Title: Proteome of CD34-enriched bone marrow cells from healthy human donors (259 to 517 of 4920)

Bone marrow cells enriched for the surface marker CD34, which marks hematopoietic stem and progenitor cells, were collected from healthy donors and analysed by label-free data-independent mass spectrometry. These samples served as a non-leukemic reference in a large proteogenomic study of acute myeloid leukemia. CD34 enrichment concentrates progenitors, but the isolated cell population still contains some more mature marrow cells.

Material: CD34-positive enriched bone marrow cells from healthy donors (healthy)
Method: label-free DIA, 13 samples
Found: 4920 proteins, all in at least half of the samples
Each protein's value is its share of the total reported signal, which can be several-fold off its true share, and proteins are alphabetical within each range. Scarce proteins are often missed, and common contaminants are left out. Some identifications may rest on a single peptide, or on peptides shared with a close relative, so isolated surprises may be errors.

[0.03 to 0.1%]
Very long-chain specific acyl-CoA dehydrogenase, mitochondrial (ACADVL) [P49748]
Alpha-actinin-4 (ACTN4) [O43707]
Adenosylhomocysteinase (AHCY) [P23526]
Adenylate kinase 2, mitochondrial (AK2) [P54819]
Fructose-bisphosphate aldolase C (ALDOC) [P09972]
THO complex subunit 4 (ALYREF) [Q86V81]
Adenine phosphoribosyltransferase (APRT) [P07741]
Actin-related protein 2/3 complex subunit 2 (ARPC2) [O15144]
Actin-related protein 2/3 complex subunit 5 (ARPC5) [O15511]
ATP synthase F(1) complex subunit gamma, mitochondrial (ATP5F1C) [P36542]
ATP synthase F(1) complex subunit delta, mitochondrial (ATP5F1D) [P30049]
ATP synthase peripheral stalk subunit d, mitochondrial (ATP5PD) [O75947]
Flavin reductase (NADPH) (BLVRB) [P30043]
Calnexin (CANX) [P27824]
Chromobox protein homolog 3 (CBX3) [Q13185]
Coiled-coil domain-containing protein 90B, mitochondrial (CCDC90B) [Q9GZT6]
T-complex protein 1 subunit gamma (CCT3) [P49368]
T-complex protein 1 subunit theta (CCT8) [P50990]
CD63 antigen (CD63) [P08962]
Hsp90 co-chaperone Cdc37 (CDC37) [Q16543]
Cell division control protein 42 homolog (CDC42) [P60953]
Cytosolic non-specific dipeptidase (CNDP2) [Q96KP4]
Coronin-1C (CORO1C) [Q9ULV4]
Cytochrome c oxidase subunit 5B, mitochondrial (COX5B) [P10606]
Cytochrome c oxidase subunit 7C, mitochondrial (COX7C) [P15954]
Cytochrome c oxidase subunit 8A, mitochondrial (COX8A) [P10176]
Aspartate--tRNA ligase, cytoplasmic (DARS1) [P14868]
Probable ATP-dependent RNA helicase DDX17 (DDX17) [Q92841]
Probable ATP-dependent RNA helicase DDX5 (DDX5) [P17844]
2,4-dienoyl-CoA reductase [(3E)-enoyl-CoA-producing], mitochondrial (DECR1) [Q16698]
Dynein light chain 1, cytoplasmic (DYNLL1) [P63167]
Delta(3,5)-Delta(2,4)-dienoyl-CoA isomerase, mitochondrial (ECH1) [Q13011]
Elongation factor 1-gamma (EEF1G) [P26641]
Eukaryotic translation initiation factor 3 subunit F (EIF3F) [O00303]
Eukaryotic initiation factor 4A-I (EIF4A1) [P60842]
Eukaryotic translation initiation factor 4H (EIF4H) [Q15056]
ELAV-like protein 1 (ELAVL1) [Q15717]
Gamma-enolase (ENO2) [P09104]
Filamin-B (FLNB) [O75369]
Filamin-C (FLNC) [Q14315]
Neutral alpha-glucosidase AB (GANAB) [Q14697]
Glutamine amidotransferase-like class 1 domain-containing protein 3, mitochondrial (GATD3) [P0DPI2]
Cytosolic beta-glucosidase (GBA3) [Q9H227]
Rab GDP dissociation inhibitor beta (GDI2) [P50395]
Guanine nucleotide-binding protein G(I)/G(S)/G(T) subunit beta-2 (GNB2) [P62879]
Guanine nucleotide-binding protein G(I)/G(S)/G(O) subunit gamma-5 (GNG5) [P63218]
Histone H1.10 (H1-10) [Q92522]
Histone H2A.Z (H2AZ1/H2AZ2) [P0C0S5]
Hydroxyacyl-coenzyme A dehydrogenase, mitochondrial (HADH) [Q16836]
Trifunctional enzyme subunit beta, mitochondrial (HADHB) [P55084]
Hemoglobin subunit gamma-1 (HBG1) [P69891]
Hepatoma-derived growth factor (HDGF) [P51858]
HLA class I histocompatibility antigen, A alpha chain (HLA-A) [P04439]
HLA class I histocompatibility antigen, B alpha chain (HLA-B) [P01889]
HLA class I histocompatibility antigen, alpha chain E (HLA-E) [P13747]
Heterogeneous nuclear ribonucleoprotein A0 (HNRNPA0) [Q13151]
Heterogeneous nuclear ribonucleoprotein A/B (HNRNPAB) [Q99729]
Heterogeneous nuclear ribonucleoprotein F (HNRNPF) [P52597]
Heterogeneous nuclear ribonucleoprotein H3 (HNRNPH3) [P31942]
Heterogeneous nuclear ribonucleoprotein R (HNRNPR) [O43390]
Interleukin enhancer-binding factor 3 (ILF3) [Q12906]
Inosine-5'-monophosphate dehydrogenase 2 (IMPDH2) [P12268]
Lysine-specific demethylase 4A (KDM4A) [O75164]
Importin subunit beta-1 (KPNB1) [Q14974]
Delta(14)-sterol reductase LBR (LBR) [Q14739]
Vesicular integral-membrane protein VIP36 (LMAN2) [Q12907]
Leucine-rich PPR motif-containing protein, mitochondrial (LRPPRC) [P42704]
U6 snRNA-associated Sm-like protein LSm8 (LSM8) [O95777]
Leucine zipper putative tumor suppressor 1 (LZTS1) [Q9Y250]
RRM domain-containing protein (M0QYT0)
Protein mago nashi homolog (MAGOH/MAGOHB) [P61326]
Mitogen-activated protein kinase kinase kinase 5 (MAP3K5) [Q99683]
DNA replication licensing factor MCM3 (MCM3) [P25205]
DNA replication licensing factor MCM7 (MCM7) [P33993]
Myeloid cell nuclear differentiation antigen (MNDA) [P41218]
C-1-tetrahydrofolate synthase, cytoplasmic (MTHFD1) [P11586]
Myotrophin (MTPN) [P58546]
Myosin-10 (MYH10) [P35580]
Myosin-9 (MYH9) [P35579]
Nascent polypeptide-associated complex subunit alpha, muscle-specific form (NACA) [E9PAV3]
Cytochrome c oxidase subunit NDUFA4 (NDUFA4) [O00483]
Nuclear migration protein nudC (NUDC) [Q9Y266]
Proliferation-associated protein 2G4 (PA2G4) [Q9UQ80]
Polyadenylate-binding protein 1 (PABPC1) [P11940]
Parkinson disease protein 7 (PARK7) [Q99497]
Poly [ADP-ribose] polymerase 1 (PARP1) [P09874]
Poly(rC)-binding protein 2 (PCBP2) [Q15366]
Proliferating cell nuclear antigen (PCNA) [P12004]
Programmed cell death protein 4 (PDCD4) [Q53EL6]
Protein disulfide-isomerase A4 (PDIA4) [P13667]
HCG2044781 (PEDS1-UBE2V1) [I3L0A0]
Prohibitin 1 (PHB1) [P35232]
Ribonucleases P/MRP protein subunit POP1 (POP1) [Q99575]
POTE ankyrin domain family member I (POTEI) [P0CG38]
Serine/threonine-protein phosphatase PP1-alpha catalytic subunit (PPP1CA) [P62136]
Protein PRRC2A (PRRC2A) [P48634]
Proteasome subunit alpha type-1 (PSMA1) [P25786]
Proteasome subunit alpha type-3 (PSMA3) [P25788]
Proteasome subunit alpha type-5 (PSMA5) [P28066]
Proteasome subunit alpha type-7 (PSMA7) [O14818]
Proteasome activator complex subunit 2 (PSME2) [Q9UL46]
Polypyrimidine tract-binding protein 1 (PTBP1) [P26599]
Ras-related protein Rab-1B (RAB1B) [Q9H0U4]
Ras-related protein Rab-5C (RAB5C) [P51148]
Ras-related protein Rab-7a (RAB7A) [P51149]
RNA-binding protein Raly (RALY) [Q9UKM9]
Ran-specific GTPase-activating protein (RANBP1) [P43487]
Histone-binding protein RBBP4 (RBBP4) [Q09028]
RNA-binding protein 8A (RBM8A) [Q9Y5S9]
Non-secretory ribonuclease (RNASE2) [P10153]
Ribonuclease inhibitor (RNH1) [P13489]
Large ribosomal subunit protein uL1 (RPL10A) [P62906]
Large ribosomal subunit protein uL11 (RPL12) [P30050]
Large ribosomal subunit protein eL24 (RPL24) [P83731]
Large ribosomal subunit protein eL27 (RPL27) [P61353]
Large ribosomal subunit protein eL29 (RPL29) [P47914]
Large ribosomal subunit protein uL3 (RPL3) [P39023]
Large ribosomal subunit protein eL30 (RPL30) [P62888]
Large ribosomal subunit protein eL33 (RPL35A) [P18077]
Large ribosomal subunit protein eL42 (RPL36A) [P83881]
Ribosomal protein eL42-like (RPL36AL) [Q969Q0]
Large ribosomal subunit protein eL38 (RPL38) [P63173]
Large ribosomal subunit protein uL18 (RPL5) [P46777]
Large ribosomal subunit protein uL30 (RPL7) [P18124]
Large ribosomal subunit protein uL6 (RPL9) [P32969]
Dolichyl-diphosphooligosaccharide--protein glycosyltransferase subunit 1 (RPN1) [P04843]
Small ribosomal subunit protein uS19 (RPS15) [P62841]
Small ribosomal subunit protein uS9 (RPS16) [P62249]
Small ribosomal subunit protein uS5 (RPS2) [P15880]
Small ribosomal subunit protein eS21 (RPS21) [P63220]
Small ribosomal subunit protein uS12 (RPS23) [P62266]
Small ribosomal subunit protein eS28 (RPS28) [P62857]
Small ribosomal subunit protein eS8 (RPS8) [P62241]
Ras-related GTP-binding protein D (RRAGD) [Q9NQL2]
RuvB-like 1 (RUVBL1) [Q9Y265]
Protein S100-A10 (S100A10) [P60903]
SUMO-activating enzyme subunit 1 (SAE1) [Q9UBE0]
N-terminal kinase-like protein (SCYL1) [Q96KG9]
Antithrombin-III (SERPINC1) [P01008]
Splicing factor 3B subunit 6 (SF3B6) [Q9Y3B4]
Adapter SH3BGRL (SH3BGRL) [O75368]
Solute carrier family 12 member 7 (SLC12A7) [Q9Y666]
ADP/ATP translocase 2 (SLC25A5) [P05141]
Mothers against decapentaplegic homolog 1 (SMAD1) [Q15797]
Small nuclear ribonucleoprotein-associated proteins B and B' (SNRPB) [P14678]
Small nuclear ribonucleoprotein Sm D2 (SNRPD2) [P62316]
Small nuclear ribonucleoprotein Sm D3 (SNRPD3) [P62318]
Signal recognition particle 14 kDa protein (SRP14) [P37108]
Serine/arginine-rich splicing factor 1 (SRSF1) [Q07955]
Synaptophysin-like protein 1 (SYPL1) [Q16563]
Voltage-gated monoatomic cation channel TMEM109 (TMEM109) [Q9BVC6]
Lamina-associated polypeptide 2, isoform alpha (TMPO) [P42166]
Thioredoxin-related transmembrane protein 1 (TMX1) [Q9H3N1]
Mitochondrial import receptor subunit TOM20 homolog (TOMM20) [Q15388]
Translationally-controlled tumor protein (TPT1) [P13693]
Transformer-2 protein homolog beta (TRA2B) [P62995]
Tetraspanin-10 (TSPAN10) [Q9H1Z9]
Splicing factor U2AF 35 kDa subunit (U2AF1) [Q01081]
Splicing factor U2AF 65 kDa subunit (U2AF2) [P26368]
Ubiquitin-like modifier-activating enzyme 1 (UBA1) [P22314]
Ubiquitin-conjugating enzyme E2 L3 (UBE2L3) [P68036]
Non-selective voltage-gated ion channel VDAC2 (VDAC2) [P45880]
Vitronectin (VTN) [P04004]
WD repeat-containing protein 1 (WDR1) [O75083]
X-ray repair cross-complementing protein 5 (XRCC5) [P13010]
14-3-3 protein theta (YWHAQ) [P27348]

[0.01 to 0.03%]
Aconitate hydratase, mitochondrial (ACO2) [Q99798]
S-adenosylhomocysteine hydrolase-like protein 1 (AHCYL1) [O43865]
Aldehyde dehydrogenase 1A1 (ALDH1A1) [P00352]
Annexin A7 (ANXA7) [P20073]
Actin-related protein 2/3 complex subunit 3 (ARPC3) [O15145]
Actin-related protein 2/3 complex subunit 4 (ARPC4) [P59998]
ATP synthase F(0) complex subunit e, mitochondrial (ATP5ME) [P56385]
ATP synthase F(0) complex subunit g, mitochondrial (ATP5MG) [O75964]
ATP synthase peripheral stalk subunit OSCP, mitochondrial (ATP5PO) [P48047]
B-cell receptor-associated protein 31 (BCAP31) [P51572]
RecQ-like DNA helicase BLM (BLM) [P54132]
Biliverdin reductase A (BLVRA) [P53004]
Carbonic anhydrase 1 (CA1) [P00915]
Calcyclin-binding protein (CACYBP) [Q9HB71]
T-complex protein 1 subunit beta (CCT2) [P78371]
T-complex protein 1 subunit delta (CCT4) [P50991]
T-complex protein 1 subunit epsilon (CCT5) [P48643]
Clathrin light chain A (CLTA) [P09496]
Catechol O-methyltransferase (COMT) [P21964]
Cystatin-B (CSTB) [P04080]
Cathepsin D (CTSD) [P07339]
Homeobox protein cut-like 1 (CUX1) [P39880]
Dual adapter for phosphotyrosine and 3-phosphotyrosine and 3-phosphoinositide (DAPP1) [Q9UN19]
D-dopachrome decarboxylase (DDT) [P30046]
Protein DEK (DEK) [P35659]
Elongation factor 1-beta (EEF1B2) [P24534]
Eukaryotic translation initiation factor 4B (EIF4B) [P23588]
S-formylglutathione hydrolase (ESD) [P10768]
Electron transfer flavoprotein subunit alpha, mitochondrial (ETFA) [P13804]
Electron transfer flavoprotein subunit beta (ETFB) [P38117]
Fibulin-1 (FBLN1) [P23142]
Gap junction alpha-8 protein (GJA8) [P48165]
Eukaryotic peptide chain release factor GTP-binding subunit ERF3A (GSPT1) [P15170]
Histone H1.2 (H1-2) [P16403]
Trifunctional enzyme subunit alpha, mitochondrial (HADHA) [P40939]
Adenosine 5'-monophosphoramidase HINT1 (HINT1) [P49773]
HLA class II histocompatibility antigen, DR alpha chain (HLA-DRA) [P01903]
HLA class I histocompatibility antigen, alpha chain F (HLA-F) [P30511]
Heterogeneous nuclear ribonucleoprotein U-like protein 2 (HNRNPUL2) [Q1KMD3]
Heterochromatin protein 1-binding protein 3 (HP1BP3) [Q5SSJ5]
Insulin-like growth factor-binding protein 2 (IGFBP2) [P18065]
KH domain-containing, RNA-binding, signal transduction-associated protein 1 (KHDRBS1) [Q07666]
Kinetochore-associated protein 1 (KNTC1) [P50748]
Lysosome-associated membrane glycoprotein 1 (LAMP1) [P11279]
U6 snRNA-associated Sm-like protein LSm3 (LSM3) [P62310]
S-adenosylmethionine synthase isoform type-2 (MAT2A) [P31153]
DNA replication licensing factor MCM4 (MCM4) [P33991]
Microsomal glutathione S-transferase 2 (MGST2) [Q99735]
Nucleosome assembly protein 1-like 4 (NAP1L4) [Q99733]
Nucleoside diphosphate kinase A (NME1) [P15531]
Cleavage and polyadenylation specificity factor subunit 5 (NUDT21) [O43809]
Polyadenylate-binding protein 2 (PABPN1) [Q86U42]
Pyruvate dehydrogenase E1 component subunit alpha, somatic form, mitochondrial (PDHA1) [P08559]
Profilin-3 (PFN3) [P60673]
Prohibitin-2 (PHB2) [Q99623]
Inorganic pyrophosphatase 2, mitochondrial (PPA2) [Q9H2U2]
DNA-dependent protein kinase catalytic subunit (PRKDC) [P78527]
Proteasome subunit alpha type-4 (PSMA4) [P25789]
Proteasome subunit beta type-1 (PSMB1) [P20618]
Histone-binding protein RBBP7 (RBBP7) [Q16576]
RNA-binding protein 3 (RBM3) [P98179]
Large ribosomal subunit protein uL16 (RPL10) [P27635]
Large ribosomal subunit protein uL13 (RPL13A) [P40429]
Large ribosomal subunit protein eL20 (RPL18A) [Q02543]
Large ribosomal subunit protein uL14 (RPL23) [P62829]
Large ribosomal subunit protein eL28 (RPL28) [P46779]
Large ribosomal subunit protein eL34 (RPL34) [P49207]
Small ribosomal subunit protein uS17 (RPS11) [P62280]
Small ribosomal subunit protein uS8 (RPS15A) [P62244]
Small ribosomal subunit protein eS4, X isoform (RPS4X) [P62701]
Small ribosomal subunit protein eS6 (RPS6) [P62753]
Small ribosomal subunit protein eS7 (RPS7) [P62081]
Septin-7 (SEPTIN7) [Q16181]
Staphylococcal nuclease domain-containing protein 1 (SND1) [Q7KZF4]
U1 small nuclear ribonucleoprotein A (SNRPA) [P09012]
Small nuclear ribonucleoprotein E (SNRPE) [P62304]
Small nuclear ribonucleoprotein F (SNRPF) [P62306]
Lupus La protein (SSB) [P05455]
Single-stranded DNA-binding protein, mitochondrial (SSBP1) [Q04837]
Stress-induced-phosphoprotein 1 (STIP1) [P31948]
Heterogeneous nuclear ribonucleoprotein Q (SYNCRIP) [O60506]
TBC domain-containing protein kinase-like protein (TBCK) [Q8TEA7]
Telomerase RNA component interacting RNase (TRIR) [Q9BQ61]
Tubulin alpha-1C chain (TUBA1C) [Q9BQE3]
Thioredoxin domain-containing protein 5 (TXNDC5) [Q8NBS9]
Thioredoxin-like protein 1 (TXNL1) [O43396]
SUMO-conjugating enzyme UBC9 (UBE2I) [P63279]
Ubiquitin-conjugating enzyme E2 N (UBE2N) [P61088]
Cytochrome b-c1 complex subunit Rieske, mitochondrial (UQCRFS1) [P47985]
Uroporphyrinogen decarboxylase (UROD) [P06132]
Vesicle-associated membrane protein 8 (VAMP8) [Q9BV40]
Y-box-binding protein 1 (YBX1) [P67809]
Zyxin (ZYX) [Q15942]